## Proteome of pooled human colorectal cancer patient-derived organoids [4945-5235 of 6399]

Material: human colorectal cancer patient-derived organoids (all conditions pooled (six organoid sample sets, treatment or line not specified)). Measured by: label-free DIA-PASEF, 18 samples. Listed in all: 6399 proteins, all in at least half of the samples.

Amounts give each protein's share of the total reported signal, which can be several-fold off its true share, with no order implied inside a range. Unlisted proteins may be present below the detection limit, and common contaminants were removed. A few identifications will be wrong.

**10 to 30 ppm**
AAMDC; ABCB8; ACBD6; ACOT11; ADCK5; ADO; AFG1L; AGO3.
AIG1; ALDH1L2; ALG10B/ALG10; ALG9; ALKBH3; ANAPC2; ANKRD16; ANKS4B.
APOBEC3G; APTX; AREG; ARHGEF12; ARHGEF28; ARID4B; ATF7; ATN1.
ATP2A3; AXIN1; BAZ1A; BET1L; BLOC1S3; BLTP2; BRAP; BRD7.
C1orf50; C3orf38; CAMKK2; CASC3; CCDC43; CCDC85C; CCDC9; CD320.
CDCA8; CDK18; CENPF; CENPK; CHMP4A; CIAO3; CIP2A; CKAP2.
CLK3; CLK4; CLMN; CNKSR1; CNNM3; COA4; CRTC2; CSTF2T.
CTDP1; CTU2; CXorf38; DAB2IP; DCTN4; DDX51; DEPDC7; DEPTOR.
DGKE; DNAJC16; DNMT3A; DPEP1; DROSHA; DTX2; EAPP; ELMO2.
ELOA; EPHB3; ERGIC3; EXOSC6; EXT2; FA2H; FAM3A; FAM3D.
FANCD2; FAS; FHIP1B; FOXO3; FYN; GABPA; GAMT; GGPS1.
GIT2; GLTP; GPATCH8; GPR180; GSDMA; HAUS5; HAUS6; HAUS8.
HDAC8; HDGFL3; HERC2; HGH1; HLCS; HOOK2; HSPA13; HTRA2.
IFT140; IFT27; IFT74; ING5; INIP; IP6K1; ITFG1; ITGA1.
ITSN2; JAK1; KAT5; KAT6A; KCTD14; KDM6A; KIF14; KIF15.
KIF1C; KIFAP3; KLC3; KLHDC4; KRR1; LAGE3; LENG8; LETMD1.
LIMK2; LMBR1; LMF2; LPAR2; LRCH3; LRRC75A; MAN2C1; MAP1A.
MAP3K7; MAP7D1; MCM3AP; MCUR1; MED22; METTL17; MGAT3; MICALL2.
MMP28; MOCS2; MPC1; MRM1; MRM2; MRM3; MRRF; MTFMT.
MTMR6; MTUS1; MUL1; NCAPG2; NCOA7; NECAP2; NGEF; NOG.
NOTCH2; NRF1; NRP1; NSL1; NSMCE2; NTAQ1; OAS1; OS9.
OSBPL7; PACS2; PAFAH2; PARP12; PDCD2L; PDE4DIP; PGPEP1; PHAF1.
PI4K2B; PIK3CA; PIPSL; PLEKHF2; PLEKHM2; PLTP; POGLUT2; POLR1G.
PPP1R11; PPP1R3D; PPP1R9A; PPP4R3B; PRAG1; PRKACB; PRKCE; PRKCZ.
PTK2B; PTPRE; PTPRG; RABGAP1L; RAD23A; RAF1; RAP1GAP; RASA3.
RBCK1; RBMS1; RBMS2; REPS1; RFX1; RIOK1; RMDN2; RNASE1.
RNASEH2B; RNF123; RNF31; RNF40; RPS6KB2; RSL24D1; SAP130; SCIN.
SCRN3; SDC4; SDHAF4; SEC14L2; SECISBP2; SEL1L3; SERGEF; SETD1A.
SFSWAP; SFXN2; SHOC2; SHROOM2; SIPA1L1; SIPA1L3; SIRT6; SLC38A10.
SLCO4A1; SLX9; SMOC1; SNX14; SNX18; SORBS3; SP3; SPECC1.
STAT2; STK16; STRADA; STX17; SYNJ2; SZT2; TACC1; TAF1.
TCF20; TDP1; TECPR1; THBS1; TIMM17A; TK2; TLK1; TMEM209.
TMEM259; TMEM59; TMPRSS4; TOP3B; TPRN; TRABD; TRIM22; TRIM27.
TRIM65; TSPAN8; UBAP1; UBE2D3/UBE2D2; UBR7; ULK3; USP19; VMP1.
VWA1; WASH6P; WDHD1; WIZ; YBEY; YIPF2; YJU2; ZDHHC5.
ZER1; ZFP91; ZGPAT; ZMYM1; ZNF316; ZNF318; ZNF574; ZNF687.
ZNHIT2; ZSWIM8; ZWILCH.